# rilpl2 RILP-like protein 2, Danio rerio

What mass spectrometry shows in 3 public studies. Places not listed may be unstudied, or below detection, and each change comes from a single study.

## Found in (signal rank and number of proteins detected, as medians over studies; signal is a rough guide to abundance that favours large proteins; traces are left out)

* retina [rank 650 of 1300 (1 study)]
* sperm [rank 1800 of 4700 (1 study)]
* larval trunk [rank 4800 of 6800 (1 study)]